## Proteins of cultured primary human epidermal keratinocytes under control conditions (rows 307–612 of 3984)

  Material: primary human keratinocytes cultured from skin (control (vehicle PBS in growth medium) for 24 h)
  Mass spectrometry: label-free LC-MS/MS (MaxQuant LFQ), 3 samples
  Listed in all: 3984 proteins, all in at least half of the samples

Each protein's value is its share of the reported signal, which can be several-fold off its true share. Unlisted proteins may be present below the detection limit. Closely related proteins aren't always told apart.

| gene name | protein name | share (%) |
| --- | --- | --- |
| GSTO1 | Glutathione S-transferase omega-1 | 0.059 |
| RPS11 | Small ribosomal subunit protein uS17 | 0.059 |
| HSPA4 | Heat shock 70 kDa protein 4 | 0.059 |
| PRDX2 | Peroxiredoxin-2 | 0.058 |
| ARPC2 | Actin-related protein 2/3 complex subunit 2 | 0.058 |
| ATP5F1D | ATP synthase F(1) complex subunit delta, mitochondrial | 0.058 |
| SUGT1 | Protein SGT1 homolog | 0.058 |
| PNP | Purine nucleoside phosphorylase | 0.057 |
| PPA1 | Inorganic pyrophosphatase | 0.057 |
| PGRMC1 | Membrane-associated progesterone receptor component 1 | 0.057 |
| ADK | Adenosine kinase | 0.056 |
| NDRG1 | Protein NDRG1 | 0.056 |
| OLA1 | Obg-like ATPase 1 | 0.056 |
| LMAN1 | Protein ERGIC-53 | 0.056 |
| HNRNPA2B1 | Heterogeneous nuclear ribonucleoproteins A2/B1 | 0.056 |
| CAPZB | F-actin-capping protein subunit beta | 0.056 |
| SLC7A5 | Large neutral amino acids transporter small subunit 1 | 0.055 |
| DDOST | Dolichyl-diphosphooligosaccharide--protein glycosyltransferase 48 kDa subunit | 0.055 |
| YWHAH | 14-3-3 protein eta | 0.055 |
| RANBP1 | Ran-specific GTPase-activating protein | 0.055 |
| SAR1A | Small COPII coat GTPase SAR1A | 0.055 |
| PSAP | Prosaposin | 0.055 |
| TMEM14C | Transmembrane protein 14C | 0.055 |
| GSN | Gelsolin | 0.055 |
| PSMA1 | Proteasome subunit alpha type-1 | 0.054 |
| PLEC | Plectin | 0.054 |
| ATP1A1 | Sodium/potassium-transporting ATPase subunit alpha-1 | 0.054 |
| RPS28 | Small ribosomal subunit protein eS28 | 0.054 |
| ERO1A | ERO1-like protein alpha | 0.054 |
| TALDO1 | Transaldolase | 0.054 |
| RPN2 | Dolichyl-diphosphooligosaccharide--protein glycosyltransferase subunit 2 | 0.053 |
| VDAC3 | Non-selective voltage-gated ion channel VDAC3 | 0.053 |
| COX5A | Cytochrome c oxidase subunit 5A, mitochondrial | 0.053 |
| ARPC1B | Actin-related protein 2/3 complex subunit 1B | 0.053 |
| RAB2A/RAB2B | Ras-related protein Rab-2A | 0.053 |
| CAPG | Macrophage-capping protein | 0.053 |
| HYOU1 | Hypoxia up-regulated protein 1 | 0.053 |
| ANP32A | Acidic leucine-rich nuclear phosphoprotein 32 family member A | 0.053 |
| BZW1 | eIF5-mimic protein 2 | 0.053 |
| RPL27A | Large ribosomal subunit protein uL15 | 0.052 |
| PGD | 6-phosphogluconate dehydrogenase, decarboxylating | 0.052 |
| HADHA | Trifunctional enzyme subunit alpha, mitochondrial | 0.052 |
| RPS16 | Small ribosomal subunit protein uS9 | 0.052 |
| PYGL | Glycogen phosphorylase, liver form | 0.052 |
| MAPRE1 | Microtubule-associated protein RP/EB family member 1 | 0.052 |
| XRCC6 | X-ray repair cross-complementing protein 6 | 0.052 |
| PSMA3 | Proteasome subunit alpha type-3 | 0.052 |
| ATP2A2 | Sarcoplasmic/endoplasmic reticulum calcium ATPase 2 | 0.052 |
| RPS18 | Small ribosomal subunit protein uS13 | 0.052 |
| CD9 | CD9 antigen | 0.052 |
| RPL22 | Large ribosomal subunit protein eL22 | 0.051 |
| MDH1 | Malate dehydrogenase, cytoplasmic | 0.051 |
| TARS1 | Threonine--tRNA ligase 1, cytoplasmic | 0.051 |
| RPS3A | Small ribosomal subunit protein eS1 | 0.051 |
| PSMB7 | Proteasome subunit beta type-7 | 0.051 |
| RPS25 | Small ribosomal subunit protein eS25 | 0.051 |
| PSMB6 | Proteasome subunit beta type-6 | 0.051 |
| PSMA7 | Proteasome subunit alpha type-7 | 0.051 |
| ETFA | Electron transfer flavoprotein subunit alpha, mitochondrial | 0.051 |
| SNRPD3 | Small nuclear ribonucleoprotein Sm D3 | 0.051 |
| PRDX3 | Thioredoxin-dependent peroxide reductase, mitochondrial | 0.051 |
| GARS1 | Glycine--tRNA ligase | 0.05 |
| MAN1A1 | Mannosyl-oligosaccharide 1,2-alpha-mannosidase IA | 0.05 |
| PSMB2 | Proteasome subunit beta type-2 | 0.05 |
| SNU13 | NHP2-like protein 1 | 0.05 |
| NUDC | Nuclear migration protein nudC | 0.05 |
| COX5B | Cytochrome c oxidase subunit 5B, mitochondrial | 0.05 |
| CKMT1A | Creatine kinase U-type, mitochondrial | 0.05 |
| PSMD11 | 26S proteasome non-ATPase regulatory subunit 11 | 0.05 |
| RPS23 | Small ribosomal subunit protein uS12 | 0.05 |
| FTL | Ferritin light chain | 0.05 |
| NPC2 | NPC intracellular cholesterol transporter 2 | 0.05 |
| TXNRD1 | Thioredoxin reductase 1, cytoplasmic | 0.05 |
| ANXA7 | Annexin A7 | 0.049 |
| HK1 | Hexokinase-1 | 0.049 |
| HNRNPA1/HNRNPA1L2/HNRNPA1L3 | Heterogeneous nuclear ribonucleoprotein A1 | 0.049 |
| ERP29 | Endoplasmic reticulum resident protein 29 | 0.049 |
| SRSF2 | Serine/arginine-rich splicing factor 2 | 0.049 |
| RPS2 | Small ribosomal subunit protein uS5 | 0.049 |
| ACLY | ATP-citrate synthase | 0.049 |
| RPL30 | Large ribosomal subunit protein eL30 | 0.049 |
| PLP2 | Proteolipid protein 2 | 0.049 |
| TMED2 | Transmembrane emp24 domain-containing protein 2 | 0.049 |
| STIP1 | Stress-induced-phosphoprotein 1 | 0.049 |
| HNRNPL | Heterogeneous nuclear ribonucleoprotein L | 0.048 |
| CAV1 | Caveolin-1 | 0.048 |
| DPYSL2 | Dihydropyrimidinase-related protein 2 | 0.048 |
| RPL9 | Large ribosomal subunit protein uL6 | 0.048 |
| TMEM40 | Transmembrane protein 40 | 0.048 |
| CYB5B | Cytochrome b5 type B | 0.048 |
| OAT | Ornithine aminotransferase, mitochondrial | 0.048 |
| MYDGF | Myeloid-derived growth factor | 0.048 |
| PDCD6 | Programmed cell death protein 6 | 0.047 |
| TMED9 | Transmembrane emp24 domain-containing protein 9 | 0.047 |
| ST13/ST13P5/ST13P4 | Hsc70-interacting protein | 0.047 |
| KRT2 | Keratin, type II cytoskeletal 2 epidermal | 0.047 |
| SURF4 | Surfeit locus protein 4 | 0.047 |
| GLUD1/GLUD2 | Glutamate dehydrogenase 1, mitochondrial | 0.047 |
| VARS1 | Valine--tRNA ligase | 0.047 |
| RAB10 | Ras-related protein Rab-10 | 0.047 |
| RPS8 | Small ribosomal subunit protein eS8 | 0.047 |
| MAP2K1 | Dual specificity mitogen-activated protein kinase kinase 1 | 0.047 |
| TLN1 | Talin-1 | 0.047 |
| EIF4H | Eukaryotic translation initiation factor 4H | 0.047 |
| SSR1 | Translocon-associated protein subunit alpha | 0.047 |
| IDH1 | Isocitrate dehydrogenase [NADP] cytoplasmic | 0.046 |
| HADHB | Trifunctional enzyme subunit beta, mitochondrial | 0.046 |
| CAPN1 | Calpain-1 catalytic subunit | 0.046 |
| PSMA2 | Proteasome subunit alpha type-2 | 0.046 |
| UBE2L3 | Ubiquitin-conjugating enzyme E2 L3 | 0.046 |
| MTCH2 | Mitochondrial carrier homolog 2 | 0.045 |
| SDHA | Succinate dehydrogenase [ubiquinone] flavoprotein subunit, mitochondrial | 0.045 |
| PSMB5 | Proteasome subunit beta type-5 | 0.045 |
| SYNCRIP | Heterogeneous nuclear ribonucleoprotein Q | 0.045 |
| TPM1 | Tropomyosin alpha-1 chain | 0.045 |
| NONO | Non-POU domain-containing octamer-binding protein | 0.045 |
| NDUFAB1 | Acyl carrier protein, mitochondrial | 0.045 |
| ADH5 | Alcohol dehydrogenase class-3 | 0.045 |
| CTTN | Src substrate cortactin | 0.045 |
| ITGA2 | Integrin alpha-2 | 0.045 |
| PRKCSH | Glucosidase 2 subunit beta | 0.045 |
| PSMA4 | Proteasome subunit alpha type-4 | 0.045 |
| LAMA3 | Laminin subunit alpha-3 | 0.045 |
| CASP8 | Caspase-8 | 0.045 |
| CKAP4 | Cytoskeleton-associated protein 4 | 0.044 |
| PAFAH1B2 | Platelet-activating factor acetylhydrolase IB subunit alpha2 | 0.044 |
| ETF1 | Eukaryotic peptide chain release factor subunit 1 | 0.044 |
| TECR | Very-long-chain enoyl-CoA reductase | 0.044 |
| BLVRB | Flavin reductase (NADPH) | 0.044 |
| HNRNPH1 | Heterogeneous nuclear ribonucleoprotein H | 0.044 |
| TMEM43 | Transmembrane protein 43 | 0.044 |
| RAD23B | UV excision repair protein RAD23 homolog B | 0.044 |
| PCNA | Proliferating cell nuclear antigen | 0.043 |
| LASP1 | LIM and SH3 domain protein 1 | 0.043 |
| ADIRF | Adipogenesis regulatory factor | 0.043 |
| COX4I1 | Cytochrome c oxidase subunit 4 isoform 1, mitochondrial | 0.043 |
| FKBP4 | Peptidyl-prolyl cis-trans isomerase FKBP4 | 0.043 |
| ERP44 | Endoplasmic reticulum resident protein 44 | 0.043 |
| JUP | Junction plakoglobin | 0.043 |
| S100A13 | Protein S100-A13 | 0.043 |
| UBE2V1 | Ubiquitin-conjugating enzyme E2 variant 1 | 0.043 |
| A0A1W2PNV4 | Actin-related protein 2/3 complex subunit 1A | 0.043 |
| IRAK4 | Interleukin-1 receptor-associated kinase 4 | 0.043 |
| RNH1 | Ribonuclease inhibitor | 0.043 |
| PPP1CA | Serine/threonine-protein phosphatase PP1-alpha catalytic subunit | 0.043 |
| DCTN3 | Dynactin subunit 3 | 0.042 |
| EIF4B | Eukaryotic translation initiation factor 4B | 0.042 |
| SNRPD1 | Small nuclear ribonucleoprotein Sm D1 | 0.042 |
| JPT1 | Jupiter microtubule associated homolog 1 | 0.042 |
| KARS1 | Lysine--tRNA ligase | 0.042 |
| SSR4 | Translocon-associated protein subunit delta | 0.042 |
| RPL10 | Large ribosomal subunit protein uL16 | 0.042 |
| SSB | Lupus La protein | 0.042 |
| DHCR7 | 7-dehydrocholesterol reductase | 0.042 |
| FHL1 | Four and a half LIM domains protein 1 | 0.042 |
| ANP32B | Acidic leucine-rich nuclear phosphoprotein 32 family member B | 0.041 |
| VPS35 | Vacuolar protein sorting-associated protein 35 | 0.041 |
| ANXA4 | Annexin A4 | 0.041 |
| NSDHL | Sterol-4-alpha-carboxylate 3-dehydrogenase, decarboxylating | 0.041 |
| DLD | Dihydrolipoyl dehydrogenase, mitochondrial | 0.041 |
| TMEM33 | Transmembrane protein 33 | 0.041 |
| ELOB | Elongin-B | 0.041 |
| ACTR1A | Alpha-centractin | 0.041 |
| APEX1 | DNA repair nuclease/redox regulator APEX1 | 0.041 |
| RPL23 | Large ribosomal subunit protein uL14 | 0.041 |
| GRPEL1 | GrpE protein homolog 1, mitochondrial | 0.041 |
| GRWD1 | Glutamate-rich WD repeat-containing protein 1 | 0.04 |
| CALD1 | Caldesmon | 0.04 |
| ETHE1 | Persulfide dioxygenase ETHE1, mitochondrial | 0.04 |
| ATP5F1C | ATP synthase F(1) complex subunit gamma, mitochondrial | 0.04 |
| SND1 | Staphylococcal nuclease domain-containing protein 1 | 0.04 |
| UBE2D3/UBE2D2 | Ubiquitin-conjugating enzyme E2 D3 | 0.04 |
| HNRNPU | Heterogeneous nuclear ribonucleoprotein U | 0.04 |
| DNM1L | Dynamin-1-like protein | 0.04 |
| ALDOC | Fructose-bisphosphate aldolase C | 0.04 |
| PSMB3 | Proteasome subunit beta type-3 | 0.039 |
| KIF5B | Kinesin-1 heavy chain | 0.039 |
| NARS1 | Asparagine--tRNA ligase, cytoplasmic | 0.039 |
| PSMD12 | 26S proteasome non-ATPase regulatory subunit 12 | 0.039 |
| AARS1 | Alanine--tRNA ligase, cytoplasmic | 0.039 |
| RAB14 | Ras-related protein Rab-14 | 0.039 |
| RPS15A | Small ribosomal subunit protein uS8 | 0.038 |
| SPCS2 | Signal peptidase complex subunit 2 | 0.038 |
| PSMD1 | 26S proteasome non-ATPase regulatory subunit 1 | 0.038 |
| RAB1B | Ras-related protein Rab-1B | 0.038 |
| ATP5PB | ATP synthase peripheral stalk subunit b, mitochondrial | 0.038 |
| EIF3B | Eukaryotic translation initiation factor 3 subunit B | 0.038 |
| EBP | 3-beta-hydroxysteroid-Delta(8),Delta(7)-isomerase | 0.038 |
| ATP5PO | ATP synthase peripheral stalk subunit OSCP, mitochondrial | 0.038 |
| RALA | Ras-related protein Ral-A | 0.038 |
| EIF3H | Eukaryotic translation initiation factor 3 subunit H | 0.038 |
| CLIC4 | Chloride intracellular channel protein 4 | 0.038 |
| SNRPE | Small nuclear ribonucleoprotein E | 0.038 |
| ATP5PF | ATP synthase peripheral stalk subunit F6, mitochondrial | 0.038 |
| IPO5 | Importin-5 | 0.038 |
| SLC2A1 | Solute carrier family 2, facilitated glucose transporter member 1 | 0.038 |
| HNRNPM | Heterogeneous nuclear ribonucleoprotein M | 0.038 |
| RPS26/RPS26P11 | Small ribosomal subunit protein eS26 | 0.038 |
| PTMS | Parathymosin | 0.038 |
| PSMD7 | 26S proteasome non-ATPase regulatory subunit 7 | 0.037 |
| DARS1 | Aspartate--tRNA ligase, cytoplasmic | 0.037 |
| CTNNA1 | Catenin alpha-1 | 0.037 |
| TWF1 | Twinfilin-1 | 0.037 |
| CACYBP | Calcyclin-binding protein | 0.037 |
| COX6B1 | Cytochrome c oxidase subunit 6B1 | 0.037 |
| EIF3F | Eukaryotic translation initiation factor 3 subunit F | 0.037 |
| RPL24 | Large ribosomal subunit protein eL24 | 0.037 |
| FH | Fumarate hydratase, mitochondrial | 0.037 |
| EHD1 | EH domain-containing protein 1 | 0.037 |
| MT-CO2 | Cytochrome c oxidase subunit 2 | 0.037 |
| UCHL5 | Ubiquitin carboxyl-terminal hydrolase isozyme L5 | 0.037 |
| FKBP3 | Peptidyl-prolyl cis-trans isomerase FKBP3 | 0.037 |
| TBCA | Tubulin-specific chaperone A | 0.037 |
| PSMC3 | 26S proteasome regulatory subunit 6A | 0.037 |
| KRT6A | Keratin, type II cytoskeletal 6A | 0.037 |
| PSME1 | Proteasome activator complex subunit 1 | 0.037 |
| EFTUD2 | 116 kDa U5 small nuclear ribonucleoprotein component | 0.036 |
| RPL4 | Large ribosomal subunit protein uL4 | 0.036 |
| MRTFB | Myocardin-related transcription factor B | 0.036 |
| DHCR24 | Delta(24)-sterol reductase | 0.036 |
| RPL28 | Large ribosomal subunit protein eL28 | 0.036 |
| VAMP3 | Vesicle-associated membrane protein 3 | 0.036 |
| LTA4H | Leukotriene A-4 hydrolase | 0.036 |
| RPS19 | Small ribosomal subunit protein eS19 | 0.036 |
| CLTB | Clathrin light chain B | 0.036 |
| CAST | Calpastatin | 0.036 |
| PDCD5 | Programmed cell death protein 5 | 0.036 |
| USP14 | Ubiquitin carboxyl-terminal hydrolase 14 | 0.036 |
| LRPPRC | Leucine-rich PPR motif-containing protein, mitochondrial | 0.036 |
| COMT | Catechol O-methyltransferase | 0.036 |
| MTAP | S-methyl-5'-thioadenosine phosphorylase | 0.036 |
| HMGCS1 | Hydroxymethylglutaryl-CoA synthase, cytoplasmic | 0.036 |
| COPB1 | Coatomer subunit beta | 0.036 |
| RPS4X | Small ribosomal subunit protein eS4, X isoform | 0.035 |
| VPS29 | Vacuolar protein sorting-associated protein 29 | 0.035 |
| PSME2 | Proteasome activator complex subunit 2 | 0.035 |
| RPS7 | Small ribosomal subunit protein eS7 | 0.035 |
| HIGD1A | HIG1 domain family member 1A, mitochondrial | 0.035 |
| EIF3K | Eukaryotic translation initiation factor 3 subunit K | 0.035 |
| PSMD3 | 26S proteasome non-ATPase regulatory subunit 3 | 0.035 |
| ZYX | Zyxin | 0.035 |
| ELOC | Elongin-C | 0.035 |
| PDCD6IP | Programmed cell death 6-interacting protein | 0.034 |
| SRI | Sorcin | 0.034 |
| EIF3L | Eukaryotic translation initiation factor 3 subunit L | 0.034 |
| TRIM28 | Transcription intermediary factor 1-beta | 0.034 |
| RPL18 | Large ribosomal subunit protein eL18 | 0.034 |
| MVP | Major vault protein | 0.034 |
| CALU | Calumenin | 0.034 |
| PCMT1 | Protein-L-isoaspartate(D-aspartate) O-methyltransferase | 0.034 |
| PLIN3 | Perilipin-3 | 0.034 |
| VAPA | Vesicle-associated membrane protein-associated protein A | 0.034 |
| UQCRC1 | Cytochrome b-c1 complex subunit 1, mitochondrial | 0.034 |
| PSMC4 | 26S proteasome regulatory subunit 6B | 0.034 |
| EIF3E | Eukaryotic translation initiation factor 3 subunit E | 0.034 |
| EFHD2 | EF-hand domain-containing protein D2 | 0.034 |
| AP2B1 | AP-2 complex subunit beta | 0.034 |
| LAMP2 | Lysosome-associated membrane glycoprotein 2 | 0.034 |
| PSMC1 | 26S proteasome regulatory subunit 4 | 0.034 |
| KHDRBS1 | KH domain-containing, RNA-binding, signal transduction-associated protein 1 | 0.034 |
| ATP5MJ | ATP synthase F(0) complex subunit j, mitochondrial | 0.033 |
| ATIC | Bifunctional purine biosynthesis protein ATIC | 0.033 |
| SNRPA | U1 small nuclear ribonucleoprotein A | 0.033 |
| DGKA | Diacylglycerol kinase alpha | 0.033 |
| APRT | Adenine phosphoribosyltransferase | 0.033 |
| SSBP1 | Single-stranded DNA-binding protein, mitochondrial | 0.033 |
| EIF1 | Eukaryotic translation initiation factor 1 | 0.033 |
| LAMC2 | Laminin subunit gamma-2 | 0.033 |
| HSD17B10 | 3-hydroxyacyl-CoA dehydrogenase type-2 | 0.033 |
| ATP5PD | ATP synthase peripheral stalk subunit d, mitochondrial | 0.033 |
| PTPN1 | Tyrosine-protein phosphatase non-receptor type 1 | 0.033 |
| CHMP5 | Charged multivesicular body protein 5 | 0.033 |
| RPS9 | Small ribosomal subunit protein uS4 | 0.033 |
| PDLIM5 | PDZ and LIM domain protein 5 | 0.033 |
| LGALS3 | Galectin-3 | 0.033 |
| GNB2 | Guanine nucleotide-binding protein G(I)/G(S)/G(T) subunit beta-2 | 0.033 |
| ASNS | Asparagine synthetase [glutamine-hydrolyzing] | 0.033 |
| RPL34 | Large ribosomal subunit protein eL34 | 0.033 |
| HSPH1 | Heat shock protein 105 kDa | 0.033 |
| ACO2 | Aconitate hydratase, mitochondrial | 0.033 |
| EIF6 | Eukaryotic translation initiation factor 6 | 0.033 |
| PPA2 | Inorganic pyrophosphatase 2, mitochondrial | 0.033 |
| PSMD14 | 26S proteasome non-ATPase regulatory subunit 14 | 0.033 |
| SKP1 | S-phase kinase-associated protein 1 | 0.032 |
| PABPC1 | Polyadenylate-binding protein 1 | 0.032 |
| VAT1 | Synaptic vesicle membrane protein VAT-1 homolog | 0.032 |
| EIF3I | Eukaryotic translation initiation factor 3 subunit I | 0.032 |
| TWF2 | Twinfilin-2 | 0.032 |
| SEC61A1 | Protein transport protein Sec61 subunit alpha isoform 1 | 0.032 |
| RAB18 | Ras-related protein Rab-18 | 0.032 |
| GSPT1 | Eukaryotic peptide chain release factor GTP-binding subunit ERF3A | 0.032 |
| IMPDH2 | Inosine-5'-monophosphate dehydrogenase 2 | 0.032 |
| SUMO1/SUMO1P1 | Small ubiquitin-related modifier 1 | 0.032 |
| BSG | Basigin | 0.032 |
| ALDH9A1 | 4-trimethylaminobutyraldehyde dehydrogenase | 0.032 |
| EIF3M | Eukaryotic translation initiation factor 3 subunit M | 0.032 |
| PSMD8 | 26S proteasome non-ATPase regulatory subunit 8 | 0.032 |
| U2AF1 | Splicing factor U2AF 35 kDa subunit | 0.032 |
| CAB39 | Calcium-binding protein 39 | 0.032 |
| F3 | Tissue factor | 0.032 |
| SNRPD2 | Small nuclear ribonucleoprotein Sm D2 | 0.032 |
| RPL37A | Large ribosomal subunit protein eL43 | 0.032 |
| UCHL3 | Ubiquitin carboxyl-terminal hydrolase isozyme L3 | 0.032 |
| PRMT1 | Protein arginine N-methyltransferase 1 | 0.032 |
| ATOX1 | Copper transport protein ATOX1 | 0.032 |
| EIF4G1 | Eukaryotic translation initiation factor 4 gamma 1 | 0.032 |